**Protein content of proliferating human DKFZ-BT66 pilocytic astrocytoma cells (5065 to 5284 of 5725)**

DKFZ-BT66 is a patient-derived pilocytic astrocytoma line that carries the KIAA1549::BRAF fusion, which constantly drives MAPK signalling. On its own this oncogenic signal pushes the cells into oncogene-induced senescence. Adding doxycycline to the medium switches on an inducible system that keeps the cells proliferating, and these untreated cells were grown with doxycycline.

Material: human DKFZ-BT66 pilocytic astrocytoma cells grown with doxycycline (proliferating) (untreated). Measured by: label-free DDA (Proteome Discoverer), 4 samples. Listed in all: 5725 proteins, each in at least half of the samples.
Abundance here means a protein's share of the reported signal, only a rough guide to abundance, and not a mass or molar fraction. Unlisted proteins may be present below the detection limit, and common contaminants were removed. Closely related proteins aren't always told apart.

5065. AAGAB (Alpha- and gamma-adaptin-binding protein p34) [Q6PD74] [1.4 ppm]
5066. TANC1 (Protein TANC1) [Q9C0D5] [1.3 ppm]
5067. PTRH1 (Peptidyl-tRNA hydrolase) [Q86Y79] [1.3 ppm]
5068. EAF1 (ELL-associated factor 1) [Q96JC9] [1.3 ppm]
5069. SEPTIN5 (Septin-5) [Q99719] [1.3 ppm, found in 3 of 4]
5070. SAAL1 (Protein SAAL1) [Q96ER3] [1.3 ppm]
5071. TTYH3 (Protein tweety homolog 3) [Q9C0H2] [1.3 ppm]
5072. DIS3L2 (DIS3-like exonuclease 2) [Q8IYB7] [1.3 ppm]
5073. LPIN1 (Phosphatidate phosphatase LPIN1) [Q14693] [1.3 ppm]
5074. TSEN34 (tRNA-splicing endonuclease subunit Sen34) [Q9BSV6] [1.3 ppm]
5075. CENPA (Histone H3-like centromeric protein A) [P49450] [1.3 ppm]
5076. NVL (Nuclear valosin-containing protein-like) [O15381] [1.3 ppm]
5077. GNA14 (Guanine nucleotide-binding protein subunit alpha-14) [O95837] [1.3 ppm]
5078. DYNC2I2 (Cytoplasmic dynein 2 intermediate chain 2) [Q96EX3] [1.3 ppm]
5079. UNG (Uracil-DNA glycosylase) [P13051] [1.3 ppm]
5080. TMPPE (Transmembrane protein with metallophosphoesterase domain) [Q6ZT21] [1.3 ppm]
5081. RREB1 (Ras-responsive element-binding protein 1) [Q92766] [1.3 ppm]
5082. HLTF (Helicase-like transcription factor) [Q14527] [1.3 ppm]
5083. RBM45 (RNA-binding protein 45) [Q8IUH3] [1.3 ppm, found in 3 of 4]
5084. TXNL4A (Thioredoxin-like protein 4A) [P83876] [1.3 ppm]
5085. YJU2B (Probable splicing factor YJU2B) [P13994] [1.3 ppm]
5086. DMXL2 (DmX-like protein 2) [Q8TDJ6] [1.3 ppm]
5087. MLST8 (Target of rapamycin complex subunit LST8) [Q9BVC4] [1.3 ppm, found in 3 of 4]
5088. SYTL4 (Synaptotagmin-like protein 4) [Q96C24] [1.3 ppm]
5089. IFT46 (Intraflagellar transport protein 46 homolog) [Q9NQC8] [1.3 ppm]
5090. NOL3 (Nucleolar protein 3) [O60936] [1.3 ppm]
5091. FADS3 (Fatty acid desaturase 3) [Q9Y5Q0] [1.3 ppm]
5092. RASAL2 (Ras GTPase-activating protein nGAP) [Q9UJF2] [1.3 ppm, found in 2 of 4]
5093. MRPS33 (Small ribosomal subunit protein mS33) [Q9Y291] [1.3 ppm]
5094. POM121C (Nuclear envelope pore membrane protein POM 121C) [A8CG34] [1.3 ppm]
5095. SERPINB2 (Plasminogen activator inhibitor 2) [P05120] [1.3 ppm, found in 3 of 4]
5096. GALK2 (N-acetylgalactosamine kinase) [Q01415] [1.3 ppm]
5097. ZNF217 (Zinc finger protein 217) [O75362] [1.3 ppm]
5098. ZNF532 (Zinc finger protein 532) [Q9HCE3] [1.3 ppm]
5099. GAP43 (Neuromodulin) [P17677] [1.3 ppm]
5100. HMX3 (Homeobox protein HMX3) [A6NHT5] [1.3 ppm]
5101. EP400 (E1A-binding protein p400) [Q96L91] [1.3 ppm]
5102. SIN3B (Paired amphipathic helix protein Sin3b) [O75182] [1.2 ppm]
5103. PLAT (Tissue-type plasminogen activator) [P00750] [1.2 ppm, found in 3 of 4]
5104. NOTCH1 (Neurogenic locus notch homolog protein 1) [P46531] [1.2 ppm, found in 3 of 4]
5105. NUBPL (Iron-sulfur cluster transfer protein NUBPL) [Q8TB37] [1.2 ppm]
5106. ETS1 (Protein C-ets-1) [P14921] [1.2 ppm]
5107. FGFR1 (Fibroblast growth factor receptor 1) [P11362] [1.2 ppm]
5108. CSGALNACT2 (Chondroitin sulfate N-acetylgalactosaminyltransferase 2) [Q8N6G5] [1.2 ppm]
5109. DLG5 (Disks large homolog 5) [Q8TDM6] [1.2 ppm]
5110. SCARF2 (Scavenger receptor class F member 2) [Q96GP6] [1.2 ppm]
5111. INTS7 (Integrator complex subunit 7) [Q9NVH2] [1.2 ppm]
5112. ZCCHC17 (Zinc finger CCHC domain-containing protein 17) [Q9NP64] [1.2 ppm]
5113. ATRN (Attractin) [O75882] [1.2 ppm]
5114. ATF1 (Cyclic AMP-dependent transcription factor ATF-1) [P18846] [1.2 ppm]
5115. BRD7 (Bromodomain-containing protein 7) [Q9NPI1] [1.2 ppm]
5116. MYD88 (Myeloid differentiation primary response protein MyD88) [Q99836] [1.2 ppm]
5117. MADD (MAP kinase-activating death domain protein) [Q8WXG6] [1.2 ppm]
5118. ZMYM3 (Zinc finger MYM-type protein 3) [Q14202] [1.2 ppm]
5119. PDK3 ([Pyruvate dehydrogenase (acetyl-transferring)] kinase isozyme 3, mitochondrial) [Q15120] [1.2 ppm]
5120. DENND10 (DENN domain-containing protein 10) [Q8TCE6] [1.2 ppm, found in 3 of 4]
5121. USP47 (Ubiquitin carboxyl-terminal hydrolase 47) [Q96K76] [1.2 ppm]
5122. ENTPD5 (Nucleoside diphosphate phosphatase ENTPD5) [O75356] [1.2 ppm]
5123. TMED3 (Transmembrane emp24 domain-containing protein 3) [Q9Y3Q3] [1.2 ppm, found in 3 of 4]
5124. ABCB10 (ATP-binding cassette sub-family B member 10, mitochondrial) [Q9NRK6] [1.2 ppm]
5125. AADAT (Kynurenine/alpha-aminoadipate aminotransferase, mitochondrial) [Q8N5Z0] [1.2 ppm]
5126. CDC20 (Cell division cycle protein 20 homolog) [Q12834] [1.2 ppm, found in 3 of 4]
5127. GPD1L (Glycerol-3-phosphate dehydrogenase 1-like protein) [Q8N335] [1.2 ppm]
5128. PJA2 (E3 ubiquitin-protein ligase Praja-2) [O43164] [1.2 ppm]
5129. ELP5 (Elongator complex protein 5) [Q8TE02] [1.2 ppm, found in 3 of 4]
5130. KDM1B (Lysine-specific histone demethylase 2) [Q8NB78] [1.2 ppm]
5131. EBAG9 (Receptor-binding cancer antigen expressed on SiSo cells) [O00559] [1.2 ppm]
5132. GALNT1 (Polypeptide N-acetylgalactosaminyltransferase 1) [Q10472] [1.2 ppm, found in 3 of 4]
5133. MED26 (Mediator of RNA polymerase II transcription subunit 26) [O95402] [1.2 ppm]
5134. NARS2 (Asparaginyl-tRNA synthetase) [Q96I59] [1.2 ppm]
5135. BAHD1 (Bromo adjacent homology domain-containing 1 protein) [Q8TBE0] [1.2 ppm]
5136. ROBO1 (Roundabout homolog 1) [Q9Y6N7] [1.2 ppm]
5137. AARSD1 (Alanyl-tRNA editing protein Aarsd1) [Q9BTE6] [1.2 ppm]
5138. MORC2 (ATPase MORC2) [Q9Y6X9] [1.2 ppm]
5139. SDE2 (Splicing regulator SDE2) [Q6IQ49] [1.2 ppm, found in 2 of 4]
5140. STX2 (Syntaxin-2) [P32856] [1.2 ppm]
5141. CLASRP (CLK4-associating serine/arginine rich protein) [Q8N2M8] [1.1 ppm]
5142. RECQL5 (ATP-dependent DNA helicase Q5) [O94762] [1.1 ppm]
5143. ANKRD52 (Serine/threonine-protein phosphatase 6 regulatory ankyrin repeat subunit C) [Q8NB46] [1.1 ppm]
5144. ZC3H7A (Zinc finger CCCH domain-containing protein 7A) [Q8IWR0] [1.1 ppm]
5145. PIK3R1 (Phosphatidylinositol 3-kinase regulatory subunit alpha) [P27986] [1.1 ppm]
5146. PEDS1 (Plasmanylethanolamine desaturase 1) [A5PLL7] [1.1 ppm]
5147. DHX37 (Probable ATP-dependent RNA helicase DHX37) [Q8IY37] [1.1 ppm, found in 3 of 4]
5148. TRPT1 (tRNA 2'-phosphotransferase 1) [Q86TN4] [1.1 ppm]
5149. PPP6R1 (Serine/threonine-protein phosphatase 6 regulatory subunit 1) [Q9UPN7] [1.1 ppm]
5150. CDC42SE2 (CDC42 small effector protein 2) [Q9NRR3] [1.1 ppm, found in 3 of 4]
5151. ACP6 (Lysophosphatidic acid phosphatase type 6) [Q9NPH0] [1.1 ppm]
5152. RGPD4 (RanBP2-like and GRIP domain-containing protein 4) [Q7Z3J3] [1.1 ppm, found in 3 of 4]
5153. FZD6 (Frizzled-6) [O60353] [1.1 ppm, found in 3 of 4]
5154. FRMD6 (FERM domain-containing protein 6) [Q96NE9] [1.1 ppm]
5155. WDR81 (WD repeat-containing protein 81) [Q562E7] [1.1 ppm]
5156. LMCD1 (LIM and cysteine-rich domains protein 1) [Q9NZU5] [1.1 ppm]
5157. RBM47 (RNA-binding protein 47) [A0AV96] [1.1 ppm, found in 3 of 4]
5158. AFAP1L2 (Actin filament-associated protein 1-like 2) [Q8N4X5] [1.1 ppm]
5159. LIX1L (LIX1-like protein) [Q8IVB5] [1.1 ppm]
5160. ATP9A (Probable phospholipid-transporting ATPase IIA) [O75110] [1.1 ppm, found in 3 of 4]
5161. CCDC9B (Coiled-coil domain-containing protein 9B) [Q6ZUT6] [1.1 ppm]
5162. LOXL1 (Lysyl oxidase homolog 1) [Q08397] [1.1 ppm]
5163. CLN3 (Battenin) [Q13286] [1.1 ppm]
5164. GXYLT1 (Glucoside xylosyltransferase 1) [Q4G148] [1.1 ppm]
5165. UNC119 (Protein unc-119 homolog A) [Q13432] [1.1 ppm, found in 3 of 4]
5166. SIRT3 (NAD-dependent protein deacetylase sirtuin-3, mitochondrial) [Q9NTG7] [1.1 ppm, found in 3 of 4]
5167. THAP12 (52 kDa repressor of the inhibitor of the protein kinase) [O43422] [1.1 ppm, found in 3 of 4]
5168. CACUL1 (CDK2-associated and cullin domain-containing protein 1) [Q86Y37] [1.1 ppm]
5169. F8A1 (40-kDa huntingtin-associated protein) [P23610] [1.1 ppm]
5170. ANGPTL4 (Angiopoietin-related protein 4) [Q9BY76] [1.1 ppm]
5171. PCDHB2 (Protocadherin beta-2) [Q9Y5E7] [1.1 ppm]
5172. HDAC8 (Histone deacetylase 8) [Q9BY41] [1.1 ppm, found in 2 of 4]
5173. ZBTB20 (Zinc finger and BTB domain-containing protein 20) [Q9HC78] [1.1 ppm]
5174. RABEPK (Rab9 effector protein with kelch motifs) [Q7Z6M1] [1.1 ppm]
5175. PYGM (Glycogen phosphorylase, muscle form) [P11217] [1.1 ppm, found in 3 of 4]
5176. NGEF (Ephexin-1) [Q8N5V2] [1.1 ppm]
5177. NCOA7 (Nuclear receptor coactivator 7) [Q8NI08] [1.1 ppm]
5178. SCG2 (Secretogranin-2) [P13521] [1.1 ppm]
5179. ZNF598 (E3 ubiquitin-protein ligase ZNF598) [Q86UK7] [1.1 ppm]
5180. VPS52 (Vacuolar protein sorting-associated protein 52 homolog) [Q8N1B4] [1.1 ppm, found in 3 of 4]
5181. YTHDC2 (3'-5' RNA helicase YTHDC2) [Q9H6S0] [1.1 ppm]
5182. ST13P4 (Putative protein FAM10A4) [Q8IZP2] [1.1 ppm, found in 2 of 4]
5183. EZH2 (Histone-lysine N-methyltransferase EZH2) [Q15910] [1.1 ppm]
5184. MAP3K1 (Mitogen-activated protein kinase kinase kinase 1) [Q13233] [1.1 ppm, found in 3 of 4]
5185. PYGO2 (Pygopus homolog 2) [Q9BRQ0] [1.1 ppm]
5186. OSBPL5 (Oxysterol-binding protein-related protein 5) [Q9H0X9] [1.1 ppm]
5187. MED21 (Mediator of RNA polymerase II transcription subunit 21) [Q13503] [1.1 ppm]
5188. HRH1 (Histamine H1 receptor) [P35367] [1 ppm]
5189. FTSJ1 (tRNA (cytidine(32)/guanosine(34)-2'-O)-methyltransferase) [Q9UET6] [1 ppm]
5190. DSN1 (Kinetochore-associated protein DSN1 homolog) [Q9H410] [1 ppm]
5191. MBLAC2 (Acyl-coenzyme A thioesterase MBLAC2) [Q68D91] [1 ppm]
5192. ECD (Protein ecdysoneless homolog) [O95905] [1 ppm]
5193. TAF5 (Transcription initiation factor TFIID subunit 5) [Q15542] [1 ppm]
5194. ZHX3 (Zinc fingers and homeoboxes protein 3) [Q9H4I2] [1 ppm]
5195. GGA3 (ADP-ribosylation factor-binding protein GGA3) [Q9NZ52] [1 ppm]
5196. DPCD (Protein DPCD) [Q9BVM2] [1 ppm]
5197. CDK6 (Cyclin-dependent kinase 6) [Q00534] [1 ppm]
5198. RBPMS2 (RNA-binding protein with multiple splicing 2) [Q6ZRY4] [1 ppm]
5199. CDK5RAP1 (Mitochondrial tRNA methylthiotransferase CDK5RAP1) [Q96SZ6] [1 ppm]
5200. PDGFC (Platelet-derived growth factor C) [Q9NRA1] [1 ppm, found in 3 of 4]
5201. CSNK1D (Casein kinase I isoform delta) [P48730] [1 ppm]
5202. CPT1C (Palmitoyl thioesterase CPT1C) [Q8TCG5] [1 ppm]
5203. RAD54L2 (Helicase ARIP4) [Q9Y4B4] [1 ppm]
5204. TSPAN9 (Tetraspanin-9) [O75954] [1 ppm, found in 3 of 4]
5205. CHD2 (Chromodomain-helicase-DNA-binding protein 2) [O14647] [1 ppm, found in 2 of 4]
5206. MICAL2 ([F-actin]-monooxygenase MICAL2) [O94851] [1 ppm]
5207. TTN (Titin) [Q8WZ42] [1 ppm]
5208. CRYAB (Alpha-crystallin B chain) [P02511] [1 ppm]
5209. PLXDC2 (Plexin domain-containing protein 2) [Q6UX71] [1 ppm]
5210. AVL9 (Late secretory pathway protein AVL9 homolog) [Q8NBF6] [1 ppm]
5211. DTNB (Dystrobrevin beta) [O60941] [0.99 ppm, found in 3 of 4]
5212. PSD3 (PH and SEC7 domain-containing protein 3) [Q9NYI0] [0.99 ppm]
5213. LARP1B (La-related protein 1B) [Q659C4] [0.99 ppm]
5214. UNK (RING finger protein unkempt homolog) [Q9C0B0] [0.98 ppm, found in 2 of 4]
5215. TRIM38 (E3 ubiquitin-protein ligase TRIM38) [O00635] [0.98 ppm]
5216. ZWILCH (Protein zwilch homolog) [Q9H900] [0.98 ppm]
5217. HMGN4 (High mobility group nucleosome-binding domain-containing protein 4) [O00479] [0.98 ppm]
5218. TTC27 (Tetratricopeptide repeat protein 27) [Q6P3X3] [0.97 ppm, found in 3 of 4]
5219. TACC3 (Transforming acidic coiled-coil-containing protein 3) [Q9Y6A5] [0.97 ppm]
5220. UNC93B1 (Protein unc-93 homolog B1) [Q9H1C4] [0.96 ppm]
5221. EPB41L5 (Band 4.1-like protein 5) [Q9HCM4] [0.96 ppm, found in 3 of 4]
5222. MGME1 (Mitochondrial genome maintenance exonuclease 1) [Q9BQP7] [0.96 ppm, found in 2 of 4]
5223. RUNX1 (Runt-related transcription factor 1) [Q01196] [0.95 ppm, found in 3 of 4]
5224. THNSL1 (Threonine synthase-like 1) [Q8IYQ7] [0.95 ppm]
5225. CCDC80 (Coiled-coil domain-containing protein 80) [Q76M96] [0.94 ppm]
5226. ANKRD54 (Ankyrin repeat domain-containing protein 54) [Q6NXT1] [0.93 ppm, found in 2 of 4]
5227. PDRG1 (p53 and DNA damage-regulated protein 1) [Q9NUG6] [0.93 ppm, found in 3 of 4]
5228. MAX (Protein max) [P61244] [0.93 ppm]
5229. ZSWIM8 (Zinc finger SWIM domain-containing protein 8) [A7E2V4] [0.93 ppm]
5230. ERCC1 (DNA excision repair protein ERCC-1) [P07992] [0.93 ppm, found in 3 of 4]
5231. ACTA1 (Actin, alpha skeletal muscle) [P68133] [0.93 ppm]
5232. ESS2 (Splicing factor ESS-2 homolog) [Q96DF8] [0.93 ppm]
5233. C5orf22 (UPF0489 protein C5orf22) [Q49AR2] [0.92 ppm]
5234. CTIF (CBP80/20-dependent translation initiation factor) [O43310] [0.92 ppm]
5235. PCYOX1L (Prenylcysteine oxidase 1-like) [Q8NBM8] [0.92 ppm]
5236. CCM2 (Cerebral cavernous malformations 2 protein) [Q9BSQ5] [0.91 ppm, found in 3 of 4]
5237. STXBP2 (Syntaxin-binding protein 2) [Q15833] [0.91 ppm]
5238. CASP4 (Caspase-4) [P49662] [0.9 ppm, found in 3 of 4]
5239. TBC1D22B (TBC1 domain family member 22B) [Q9NU19] [0.9 ppm]
5240. SHROOM1 (Protein Shroom1) [Q2M3G4] [0.9 ppm]
5241. SLC37A4 (Glucose-6-phosphate exchanger SLC37A4) [O43826] [0.9 ppm, found in 2 of 4]
5242. HYPK (Huntingtin-interacting protein K) [Q9NX55] [0.89 ppm]
5243. NSL1 (Kinetochore-associated protein NSL1 homolog) [Q96IY1] [0.88 ppm]
5244. EIF4EBP1 (Eukaryotic translation initiation factor 4E-binding protein 1) [Q13541] [0.88 ppm]
5245. EPPK1 (Epiplakin) [P58107] [0.88 ppm]
5246. RAB4B (Ras-related protein Rab-4B) [P61018] [0.87 ppm, found in 3 of 4]
5247. IFRD2 (Interferon-related developmental regulator 2) [Q12894] [0.87 ppm]
5248. SZRD1 (SUZ RNA-binding domain-containing) [Q7Z422] [0.87 ppm]
5249. RPF2 (Ribosome production factor 2 homolog) [Q9H7B2] [0.87 ppm, found in 3 of 4]
5250. PPP1R11 (E3 ubiquitin-protein ligase PPP1R11) [O60927] [0.87 ppm]
5251. ERICH1 (Glutamate-rich protein 1) [Q86X53] [0.86 ppm]
5252. EXTL3 (Exostosin-like 3) [O43909] [0.86 ppm]
5253. LTN1 (E3 ubiquitin-protein ligase listerin) [O94822] [0.86 ppm]
5254. LARP6 (La-related protein 6) [Q9BRS8] [0.86 ppm]
5255. AAMP (Angio-associated migratory cell protein) [Q13685] [0.86 ppm]
5256. ZNF830 (Zinc finger protein 830) [Q96NB3] [0.86 ppm]
5257. SAP130 (Histone deacetylase complex subunit SAP130) [Q9H0E3] [0.85 ppm]
5258. CUL7 (Cullin-7) [Q14999] [0.85 ppm, found in 3 of 4]
5259. PCF11 (Pre-mRNA cleavage complex 2 protein Pcf11) [O94913] [0.85 ppm]
5260. BOLA1 (BolA-like protein 1) [Q9Y3E2] [0.84 ppm, found in 3 of 4]
5261. DDX59 (Probable ATP-dependent RNA helicase DDX59) [Q5T1V6] [0.84 ppm]
5262. SMAD5 (Mothers against decapentaplegic homolog 5) [Q99717] [0.84 ppm, found in 3 of 4]
5263. ORC5 (Origin recognition complex subunit 5) [O43913] [0.84 ppm]
5264. CDCA8 (Borealin) [Q53HL2] [0.84 ppm]
5265. ACAD10 (Acyl-CoA dehydrogenase family member 10) [Q6JQN1] [0.84 ppm]
5266. PHF12 (PHD finger protein 12) [Q96QT6] [0.83 ppm]
5267. ZNF608 (Zinc finger protein 608) [Q9ULD9] [0.83 ppm]
5268. SHROOM2 (Protein Shroom2) [Q13796] [0.83 ppm, found in 2 of 4]
5269. CPM (Carboxypeptidase M) [P14384] [0.83 ppm]
5270. GALNT4 (Polypeptide N-acetylgalactosaminyltransferase 4) [Q8N4A0] [0.82 ppm]
5271. APBA2 (Amyloid-beta A4 precursor protein-binding family A member 2) [Q99767] [0.82 ppm]
5272. FSIP2 (Fibrous sheath-interacting protein 2) [Q5CZC0] [0.81 ppm]
5273. MIEN1 (Migration and invasion enhancer 1) [Q9BRT3] [0.81 ppm, found in 3 of 4]
5274. DNAJC2 (DnaJ homolog subfamily C member 2) [Q99543] [0.81 ppm]
5275. MEF2A (Myocyte-specific enhancer factor 2A) [Q02078] [0.81 ppm]
5276. AHR (Aryl hydrocarbon receptor) [P35869] [0.81 ppm, found in 3 of 4]
5277. RASGRF2 (Ras-specific guanine nucleotide-releasing factor 2) [O14827] [0.81 ppm]
5278. TSKU (Tsukushi) [Q8WUA8] [0.8 ppm, found in 3 of 4]
5279. ZFP91 (E3 ubiquitin-protein ligase ZFP91) [Q96JP5] [0.8 ppm]
5280. BICD2 (Protein bicaudal D homolog 2) [Q8TD16] [0.8 ppm]
5281. DIAPH2 (Protein diaphanous homolog 2) [O60879] [0.8 ppm]
5282. BICRA (BRD4-interacting chromatin-remodeling complex-associated protein) [Q9NZM4] [0.8 ppm]
5283. MAST4 (Microtubule-associated serine/threonine-protein kinase 4) [O15021] [0.8 ppm]
5284. FGF1 (Fibroblast growth factor 1) [P05230] [0.8 ppm]